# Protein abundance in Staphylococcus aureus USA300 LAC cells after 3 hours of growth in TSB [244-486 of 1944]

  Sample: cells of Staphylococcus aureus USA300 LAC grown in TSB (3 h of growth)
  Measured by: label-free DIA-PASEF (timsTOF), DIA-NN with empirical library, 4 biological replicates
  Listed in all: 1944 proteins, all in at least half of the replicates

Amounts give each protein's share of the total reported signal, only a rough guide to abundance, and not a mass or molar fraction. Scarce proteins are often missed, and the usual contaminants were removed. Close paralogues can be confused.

244. SAUSA300_2085 – DUF2750 domain-containing protein [A0A0H2XH96] | 1100 ppm
245. SAUSA300_0247 – Putative teichoic acid biosynthesis protein B [A0A0H2XHX1] | 1100 ppm
246. SAUSA300_1864 – Putative membrane protein [A0A0H2XEN6] | 1100 ppm
247. sufD – FeS assembly protein SufD [A0A0H2XGY0] | 1100 ppm
248. glmS – Glutamine--fructose-6-phosphate aminotransferase [isomerizing] [A0A0H2XFA9] | 1100 ppm
249. murG – UDP-N-acetylglucosamine--N-acetylmuramyl-(pentapeptide) pyrophosphoryl-undecaprenol N-acetylglucosamine transferase [Q2FH20] | 1100 ppm
250. femA – Aminoacyltransferase FemA [A0A0H2XGV7] | 1100 ppm
251. hemL1 – Glutamate-1-semialdehyde 2,1-aminomutase 1 [Q2FG69] | 1100 ppm
252. pyc – Pyruvate carboxylase [A0A0H2XGF8] | 1100 ppm
253. SAUSA300_1006 – UPF0637 protein SAUSA300_1006 [Q2FHX4] | 1000 ppm
254. SAUSA300_1304 – Uncharacterized protein [A0A0H2XH40] | 1000 ppm
255. SAUSA300_1197 – Glutathione peroxidase [A0A0H2XEC3] | 1000 ppm
256. gyrA – DNA gyrase subunit A [Q2FKQ0] | 1000 ppm
257. rpsT – Small ribosomal subunit protein bS20 [Q2FGD8] | 1000 ppm
258. icd – Isocitrate dehydrogenase [NADP] [A0A0H2XHS2] | 1000 ppm
259. adh – Alcohol dehydrogenase [Q2FJ31] | 1000 ppm
260. SAUSA300_1856 – DJ-1/PfpI domain-containing protein [A0A0H2XHR8] | 1000 ppm
261. SAUSA300_0655 – Probable transcriptional regulatory protein SAUSA300_0655 [Q2FIX0] | 1000 ppm
262. SAUSA300_0721 – Transferrin receptor [A0A0H2XKM7] | 1000 ppm
263. crr – PTS system glucose-specific EIIA component [A0A0H2XJ98] | 1000 ppm
264. SAUSA300_0786 – Organic hydroperoxide resistance protein-like [Q2FIJ2] | 990 ppm
265. nagD – Acid sugar phosphatase [Q2FIE5] | 990 ppm
266. gpsB – Cell cycle protein GpsB [Q2FGZ4] | 990 ppm
267. SAUSA300_1582 – UPF0337 protein SAUSA300_1582 [Q2FGA1] | 980 ppm
268. leuS – Leucine--tRNA ligase [Q2FFY0] | 980 ppm
269. purR – Pur operon repressor [A0A0H2XHX4] | 970 ppm
270. SAUSA300_0252 – Glycosyl transferase, group 2 family protein [A0A0H2XF10] | 970 ppm
271. rpsS – Small ribosomal subunit protein uS19 [Q2FEP3] | 970 ppm
272. SAUSA300_0114 – HTH-type transcriptional regulator SarS [A0A0H2XHA2] | 970 ppm
273. ubiE – Menaquinone biosynthesis methyltransferase ubiE [A0A0H2XII1] | 970 ppm
274. SAUSA300_1725 – Transaldolase [A0A0H2XET4] | 970 ppm
275. SAUSA300_0419 – Uncharacterized lipoprotein SAUSA300_0419 [Q2FJJ6] | 960 ppm
276. SAUSA300_1302 – Uncharacterized protein SAUSA300_1302 [Q2FH29] | 960 ppm
277. pyrR – Bifunctional protein PyrR [Q2FHP0] | 950 ppm
278. SAUSA300_0692 – DoxX family protein [A0A0H2XK77] | 950 ppm
279. spsB – Signal peptidase I [A0A0H2XEA7] | 950 ppm
280. SAUSA300_1911 – ABC transporter, ATP-binding protein [A0A0H2XHM2] | 950 ppm
281. cdr – Coenzyme A disulfide reductase [Q2FIA5] | 940 ppm
282. obg – GTPase Obg [Q2FG83] | 940 ppm
283. chdC – Coproheme decarboxylase [Q2FJ56] | 940 ppm
284. SAUSA300_2473 – Alpha/beta hydrolase fold-3 domain-containing protein [A0A0H2XJG5] | 930 ppm
285. fabZ – 3-hydroxyacyl-[acyl-carrier-protein] dehydratase FabZ [Q2FF28] | 930 ppm
286. cmk – (d)CMP kinase [A0A0H2XGA5] | 920 ppm
287. SAUSA300_2358 – ABC transporter, permease protein [A0A0H2XGB6] | 920 ppm
288. murA – UDP-N-acetylglucosamine 1-carboxyvinyltransferase [A0A0H2XGP3] | 920 ppm
289. gcvPB – Probable glycine dehydrogenase (decarboxylating) subunit 2 [Q2FGI7] | 920 ppm
290. SAUSA300_2462 – Putative NAD(P)H nitroreductase SAUSA300_2462 [Q2FDY2] | 920 ppm
291. pflB – Formate acetyltransferase [Q2FK44] | 920 ppm
292. pyrB – Aspartate carbamoyltransferase catalytic subunit [Q2FHN8] | 910 ppm
293. infA – Translation initiation factor IF-1 [Q2FER1] | 910 ppm
294. SAUSA300_1090 – Pseudouridine synthase [A0A0H2XIW5] | 910 ppm
295. dltA – D-alanine--D-alanyl carrier protein ligase [Q2FIE3] | 900 ppm
296. hslO – 33 kDa chaperonin [Q2FJC9] | 900 ppm
297. fabF – 3-oxoacyl-[acyl-carrier-protein] synthase 2 [A0A0H2XJF4] | 900 ppm
298. SAUSA300_1844 – thioredoxin-dependent peroxiredoxin [A0A0H2XHS7] | 890 ppm
299. SAUSA300_0251 – Putative teichoic acid biosynthesis protein [A0A0H2XIC9] | 890 ppm
300. clpC – ATP-dependent Clp protease ATP-binding subunit ClpC [Q2FJB5] | 890 ppm
301. metN2 – Methionine import ATP-binding protein MetN 2 [Q2FII2] | 890 ppm
302. gyrB – DNA gyrase subunit B [Q2FKQ1] | 890 ppm
303. rnj1 – Ribonuclease J 1 [Q2FHZ1] | 880 ppm
304. uppP – Undecaprenyl-diphosphatase [Q2FIV6] | 880 ppm
305. sdhB – succinate dehydrogenase [A0A0H2XHE6] | 880 ppm
306. SAUSA300_2447 – DUF2188 domain-containing protein [A0A0H2XE56] | 880 ppm
307. SAUSA300_1902 – Uncharacterized protein SAUSA300_1902 [Q2FFH4] | 880 ppm
308. SAUSA300_0672 – HTH-type transcriptional regulator MgrA [A0A0H2XDE4] | 880 ppm
309. mnmA – tRNA-specific 2-thiouridylase MnmA [Q2FGA5] | 870 ppm
310. ddl – D-alanine--D-alanine ligase [Q2FF43] | 870 ppm
311. dat – D-alanine aminotransferase [A0A0H2XHU6] | 870 ppm
312. SAUSA300_1793 – Calcineurin-like phosphoesterase domain-containing protein [A0A0H2XFI3] | 860 ppm
313. SAUSA300_1351 – Zinc metallopeptidase [A0A0H2XI83] | 860 ppm
314. murF – UDP-N-acetylmuramoyl-tripeptide--D-alanyl-D-alanine ligase [A0A0H2XJZ8] | 840 ppm
315. SAUSA300_0601 – Hydrolase, alpha/beta hydrolase fold family [A0A0H2XGG7] | 840 ppm
316. SAUSA300_0174 – Uncharacterized protein [A0A0H2XGQ8] | 840 ppm
317. rho – Transcription termination factor Rho [A0A0H2XGJ3] | 830 ppm
318. pbp2 – Penicillin binding protein 2 [A0A0H2XI32] | 830 ppm
319. SAUSA300_1792 – YhaN AAA domain-containing protein [A0A0H2XGS8] | 820 ppm
320. mreC – Cell shape-determining protein MreC [A0A0H2XG99] | 820 ppm
321. SAUSA300_0329 – Putative oxidoreductase [A0A0H2XG46] | 820 ppm
322. SAUSA300_1318 – DegV family protein [A0A0H2XI23] | 810 ppm
323. panB – 3-methyl-2-oxobutanoate hydroxymethyltransferase [Q2FDR0] | 810 ppm
324. hslU – ATP-dependent protease ATPase subunit HslU [Q2FHI4] | 810 ppm
325. folD – Bifunctional protein FolD [Q2FI15] | 800 ppm
326. atpF – ATP synthase subunit b [Q2FF20] | 800 ppm
327. purN – Phosphoribosylglycinamide formyltransferase [A0A0H2XHN0] | 800 ppm
328. thiD – pyridoxal kinase [A0A0H2XGZ0] | 800 ppm
329. dltD – Protein DltD [A0A0H2XH34] | 790 ppm
330. prfC – Peptide chain release factor 3 [Q2FI57] | 790 ppm
331. SAUSA300_1070 – Acetyltransferase, GNAT family [A0A0H2XHJ3] | 790 ppm
332. SAUSA300_2418 – Carboxymuconolactone decarboxylase-like domain-containing protein [A0A0H2XGT6] | 790 ppm
333. SAUSA300_0555 – 3-hexulose-6-phosphate synthase [Q2FJ70] | 780 ppm
334. SAUSA300_0544 – Hydrolase, haloacid dehalogenase-like family [A0A0H2XEE1] | 770 ppm
335. typA – Large ribosomal subunit assembly factor BipA [A0A0H2XFL9] | 770 ppm
336. clfA – Clumping factor A [A0A0H2XG16] | 770 ppm
337. SAUSA300_1491 – Proline dipeptidase [A0A0H2XHB5] | 770 ppm
338. der – GTPase Der [Q2FGW7] | 760 ppm
339. ebpS – Elastin-binding protein EbpS [Q2FGW1] | 760 ppm
340. SAUSA300_0307 – 5'-nucleotidase, lipoprotein e(P4) family [A0A0H2XKC1] | 750 ppm
341. SAUSA300_0630 – ABC transporter, ATP-binding protein [A0A0H2XKC5] | 750 ppm
342. glk – Glucokinase [A0A0H2XFM4] | 740 ppm
343. SAUSA300_1787 – HIT family protein [A0A0H2XH57] | 740 ppm
344. SAUSA300_2542 – Putative long chain fatty acid-CoA ligase VraA [A0A0H2XHR6] | 740 ppm
345. tdk – Thymidine kinase [Q2FF09] | 740 ppm
346. SAUSA300_1238 – UPF0291 protein SAUSA300_1238 [A0A0H2XG55] | 740 ppm
347. femX – Lipid II:glycine glycyltransferase [Q2FEM9] | 740 ppm
348. SAUSA300_2021 – S1 RNA binding domain protein [A0A0H2XFU0] | 740 ppm
349. SAUSA300_0688 – Oxidoreductase, aldo/keto reductase family [A0A0H2XG74] | 730 ppm
350. acpP – Acyl carrier protein [Q2FHK6] | 730 ppm
351. SAUSA300_2518 – Uncharacterized hydrolase SAUSA300_2518 [Q2FDS6] | 730 ppm
352. tyrS – Tyrosine--tRNA ligase [Q2FG09] | 730 ppm
353. SAUSA300_1554 – Uncharacterized protein [A0A0H2XI06] | 720 ppm
354. modA – Molybdenum ABC transporter, molybdenum-binding protein ModA [A0A0H2XGY9] | 720 ppm
355. SAUSA300_2112 – YbbR-like domain-containing protein [A0A0H2XE09] | 720 ppm
356. secF – Multifunctional fusion protein [A0A0H2XF56] | 720 ppm
357. SAUSA300_1697 – Putative dipeptidase SAUSA300_1697 [Q2FFY7] | 720 ppm
358. era – GTPase Era [Q2FGF6] | 710 ppm
359. cvfB – Conserved virulence factor B [Q2FH47] | 710 ppm
360. rpoD – RNA polymerase sigma factor SigA [A0A0H2XKA5] | 710 ppm
361. panE – 2-dehydropantoate 2-reductase [A0A0H2XJU5] | 710 ppm
362. fabH – Beta-ketoacyl-[acyl-carrier-protein] synthase III [Q2FI93] | 710 ppm
363. rny – Ribonuclease Y [Q2FHF2] | 710 ppm
364. SAUSA300_2101 – SAP domain protein [A0A0H2XJ77] | 700 ppm
365. SAUSA300_2453 – ABC transporter, ATP-binding protein [A0A0H2XHT0] | 700 ppm
366. rplN – Large ribosomal subunit protein uL14 [Q2FEP9] | 700 ppm
367. SAUSA300_0383 – DNA-binding protein [A0A0H2XIC4] | 700 ppm
368. def – Peptide deformylase [A0A0H2XIK0] | 700 ppm
369. SAUSA300_0906 – UPF0738 protein SAUSA300_0906 [Q2FI72] | 690 ppm
370. purE – N5-carboxyaminoimidazole ribonucleotide mutase [A0A0H2XKD0] | 690 ppm
371. SAUSA300_1086 – Putative cell-division initiation protein [A0A0H2XER6] | 690 ppm
372. trpS – Tryptophan--tRNA ligase [A0A0H2XGX6] | 680 ppm
373. SAUSA300_0079 – Putative lipoprotein [A0A0H2XFS1] | 680 ppm
374. SAUSA300_0841 – Type II NADH:quinone oxidoreductase [A0A0H2XK09] | 680 ppm
375. SAUSA300_1656 – Putative universal stress protein SAUSA300_1656 [Q2FG28] | 680 ppm
376. pyrD – Dihydroorotate dehydrogenase (quinone) [A0A0H2XFW6] | 680 ppm
377. folE2 – GTP cyclohydrolase FolE2 [Q2FJ74] | 680 ppm
378. SAUSA300_1464 – Dihydrolipoamide acetyltransferase component of pyruvate dehydrogenase complex [A0A0H2XG76] | 680 ppm
379. SAUSA300_2100 – Lytic regulatory protein [A0A0H2XJU8] | 670 ppm
380. atl – Bifunctional autolysin [A0A0H2XIJ3] | 670 ppm
381. SAUSA300_0129 – Diacetyl reductase [(S)-acetoin forming] [A0A0H2XIT3] | 670 ppm
382. SAUSA300_0517 – Putative TrmH family tRNA/rRNA methyltransferase [A0A0H2XIQ1] | 670 ppm
383. SAUSA300_1534 – Uncharacterized protein [A0A0H2XE66] | 660 ppm
384. rplJ – Large ribosomal subunit protein uL10 [Q2FJA1] | 660 ppm
385. carA – Carbamoyl phosphate synthase small chain [A0A0H2XIN1] | 660 ppm
386. sodA – Superoxide dismutase [Mn/Fe] 1 [Q2FGH0] | 660 ppm
387. SAUSA300_0385 – General stress protein 17M-like domain-containing protein [A0A0H2XJ55] | 660 ppm
388. gudB – Glutamate dehydrogenase [A0A0H2XHC2] | 650 ppm
389. yajC – Preprotein translocase, YajC subunit [A0A0H2XGP1] | 650 ppm
390. SAUSA300_0620 – ABC transporter ATP-binding protein [A0A0H2XHW1] | 650 ppm
391. ampA – Probable cytosol aminopeptidase [A0A0H2XDZ4] | 650 ppm
392. hpt – Hypoxanthine phosphoribosyltransferase [A0A0H2XGC3] | 640 ppm
393. SAUSA300_2257 – DUF1641 domain-containing protein [A0A0H2XKB1] | 630 ppm
394. murD – UDP-N-acetylmuramoylalanine--D-glutamate ligase [Q2FHQ4] | 630 ppm
395. rbfA – Ribosome-binding factor A [Q2FHG8] | 620 ppm
396. SAUSA300_0664 – Uncharacterized protein [A0A0H2XK60] | 620 ppm
397. alaS – Alanine--tRNA ligase [Q2FGA8] | 620 ppm
398. SAUSA300_0382 – L-cystine uptake protein TcyP [A0A0H2XGF4] | 620 ppm
399. SAUSA300_0789 – Putative thioredoxin [A0A0H2XHS5] | 610 ppm
400. saeR – Response regulator SaeR [Q2FIT4] | 610 ppm
401. SAUSA300_0176 – ABC transporter, permease protein [A0A0H2XGU9] | 610 ppm
402. SAUSA300_1523 – Putative pyruvate, phosphate dikinase regulatory protein [Q2FGG0] | 610 ppm
403. odhA – 2-oxoglutarate dehydrogenase E1 component [Q2FH25] | 600 ppm
404. deoB – Phosphopentomutase [Q2FKC0] | 600 ppm
405. accB – Biotin carboxyl carrier protein of acetyl-CoA carboxylase [A0A0H2XGF5] | 600 ppm
406. guaC – GMP reductase [Q2FH96] | 600 ppm
407. greA – Transcription elongation factor GreA [Q2FGB6] | 600 ppm
408. walR – Transcriptional regulatory protein WalR [Q2FKN8] | 600 ppm
409. aspS – Aspartate--tRNA ligase [Q2FG97] | 600 ppm
410. nusB – Transcription antitermination protein NusB [Q2FGK9] | 590 ppm
411. SAUSA300_0666 – Cytokinin riboside 5'-monophosphate phosphoribohydrolase [A0A0H2XHT4] | 590 ppm
412. cspA – Cold shock protein CspA [Q2FH36] | 590 ppm
413. rpsP – Small ribosomal subunit protein bS16 [Q2FHK0] | 590 ppm
414. accA – Acetyl-coenzyme A carboxylase carboxyl transferase subunit alpha [Q2FG38] | 590 ppm
415. SAUSA300_2213 – AcrB/AcrD/AcrF family protein [A0A0H2XER4] | 590 ppm
416. rsbU – Sigma-B regulation protein [A0A0H2XH68] | 580 ppm
417. nusG – Transcription termination/antitermination protein NusG [A0A0H2XEI4] | 580 ppm
418. SAUSA300_1180 – Uncharacterized protein [A0A0H2XH27] | 580 ppm
419. SAUSA300_0552 – Bacillithiol biosynthesis deacetylase BshB2 [A0A0H2XIE3] | 580 ppm
420. SAUSA300_2259 – Putative transcriptional regulator [A0A0H2XHQ0] | 580 ppm
421. plsX – Phosphate acyltransferase [Q2FHK9] | 580 ppm
422. gltA – Citrate synthase [A0A0H2XGL1] | 580 ppm
423. accD – Acetyl-coenzyme A carboxylase carboxyl transferase subunit beta [Q2FG37] | 580 ppm
424. SAUSA300_1223 – NERD domain-containing protein [A0A0H2XHQ5] | 570 ppm
425. moaB – Molybdenum cofactor biosynthesis protein B [A0A0H2XIY9] | 570 ppm
426. SAUSA300_1729 – NERD domain-containing protein [A0A0H2XHD3] | 570 ppm
427. lipM – Octanoyltransferase LipM [A0A0H2XFB3] | 570 ppm
428. SAUSA300_1797 – Uncharacterized protein [A0A0H2XKH0] | 570 ppm
429. lepA – Elongation factor 4 [Q2FGD9] | 570 ppm
430. atpC – ATP synthase epsilon chain [Q2FF25] | 570 ppm
431. pheT – Phenylalanine--tRNA ligase beta subunit [Q2FHU2] | 560 ppm
432. SAUSA300_1692 – PepSY domain-containing protein [A0A0H2XFE1] | 560 ppm
433. pepS – Aminopeptidase PepS [A0A0H2XI24] | 560 ppm
434. SAUSA300_2094 – EVE domain-containing protein [A0A0H2XHA0] | 560 ppm
435. nadE – NH(3)-dependent NAD(+) synthetase [Q2FFI3] | 550 ppm
436. SAUSA300_2254 – Putative 2-hydroxyacid dehydrogenase SAUSA300_2254 [Q2FEI9] | 550 ppm
437. SAUSA300_2620 – UPF0312 protein SAUSA300_2620 [Q2FDH4] | 550 ppm
438. SAUSA300_2504 – Acyltransferase [A0A0H2XFE4] | 550 ppm
439. SAUSA300_0070 – Putative lysophospholipase [A0A0H2XHZ1] | 540 ppm
440. SAUSA300_0274 – Uncharacterized protein [A0A0H2XDX3] | 540 ppm
441. SAUSA300_1800 – RNA pseudouridylate synthase [A0A0H2XGV5] | 540 ppm
442. SAUSA300_1665 – Uncharacterized protein [A0A0H2XIX0] | 540 ppm
443. SAUSA300_1916 – Aminotransferase [A0A0H2XJK0] | 540 ppm
444. accC – Biotin carboxylase [A0A0H2XG70] | 540 ppm
445. mtlD – Mannitol-1-phosphate 5-dehydrogenase [Q2FEX4] | 540 ppm
446. SAUSA300_0668 – Uncharacterized protein [A0A0H2XG53] | 540 ppm
447. SAUSA300_0538 – Uncharacterized epimerase/dehydratase SAUSA300_0538 [Q2FJ87] | 530 ppm
448. SAUSA300_0793 – DUF1963 domain-containing protein [A0A0H2XEM2] | 530 ppm
449. coaE – Dephospho-CoA kinase [Q2FG49] | 530 ppm
450. SAUSA300_2529 – PhnB-like domain-containing protein [A0A0H2XH33] | 530 ppm
451. ndk – Nucleoside diphosphate kinase [Q2FGX3] | 530 ppm
452. murB – UDP-N-acetylenolpyruvoylglucosamine reductase [Q2FIQ3] | 530 ppm
453. SAUSA300_1112 – protein-serine/threonine phosphatase [A0A0H2XF73] | 530 ppm
454. hisS – Histidine--tRNA ligase [Q2FG96] | 520 ppm
455. sepF – Cell division protein SepF [Q2FHP8] | 520 ppm
456. SAUSA300_1231 – Gamma-aminobutyrate permease [A0A0H2XDZ6] | 520 ppm
457. pdxT – Pyridoxal 5'-phosphate synthase subunit PdxT [Q2FJC0] | 520 ppm
458. SAUSA300_1583 – Rrf2 family transcriptional regulator [A0A0H2XJ48] | 520 ppm
459. cshB – DEAD-box ATP-dependent RNA helicase CshB [A0A0H2XIF9] | 520 ppm
460. ftsY – Signal recognition particle receptor FtsY [A0A0H2XJ83] | 520 ppm
461. tpx – Thiol peroxidase [A0A0H2XHL5] | 520 ppm
462. vraR – DNA-binding response regulator [A0A0H2XGC9] | 510 ppm
463. dnaA – Chromosomal replication initiator protein DnaA [Q2FKQ5] | 510 ppm
464. SAUSA300_0649 – DUF47 domain-containing protein [A0A0H2XED3] | 510 ppm
465. dnaJ – Chaperone protein DnaJ [Q2FGE4] | 510 ppm
466. SAUSA300_2143 – DUF2273 domain-containing protein [A0A0H2XI20] | 510 ppm
467. rpoZ – DNA-directed RNA polymerase subunit omega [Q2FHM8] | 510 ppm
468. tgt – Queuine tRNA-ribosyltransferase [Q2FG88] | 510 ppm
469. rex – Redox-sensing transcriptional repressor Rex [Q2FF78] | 500 ppm
470. SAUSA300_1683 – Chorismate mutase/phospho-2-dehydro-3-deoxyheptonate aldolase [A0A0H2XI85] | 500 ppm
471. hemL2 – Glutamate-1-semialdehyde 2,1-aminomutase 2 [Q2FFN1] | 500 ppm
472. SAUSA300_1465 – Pyruvate dehydrogenase E1 component subunit beta [A0A0H2XEF1] | 500 ppm
473. SAUSA300_1252 – Amino acid carrier protein [A0A0H2XIN9] | 500 ppm
474. ssb – Single-stranded DNA-binding protein [A0A0H2XGI6] | 500 ppm
475. SAUSA300_1585 – THIF-type NAD/FAD binding fold domain-containing protein [A0A0H2XIF3] | 500 ppm
476. SAUSA300_2272 – Activator of Hsp90 ATPase homologue 1/2-like C-terminal domain-containing protein [A0A0H2XIZ7] | 500 ppm
477. SAUSA300_0540 – HAD-superfamily hydrolase, subfamily IA, variant 1 [A0A0H2XFV1] | 500 ppm
478. dnaX – DNA-directed DNA polymerase [A0A0H2XIT2] | 500 ppm
479. SAUSA300_1703 – Rhodanese-like domain protein [A0A0H2XHE7] | 490 ppm
480. SAUSA300_1020 – Glycerophosphoryl diester phosphodiesterase family protein [A0A0H2XFL4] | 490 ppm
481. mscL – Large-conductance mechanosensitive channel [Q2FH87] | 490 ppm
482. pheS – Phenylalanine--tRNA ligase alpha subunit [Q2FHU3] | 490 ppm
483. thyA – Thymidylate synthase [Q2FH11] | 490 ppm
484. secY – Protein translocase subunit SecY [A0A0H2XIA9] | 490 ppm
485. opuD – Glycine betaine transporter opuD [A0A0H2XHV2] | 490 ppm
486. SAUSA300_0460 – Protein from nitrogen regulatory protein P-II (GLNB) family [A0A0H2XH20] | 490 ppm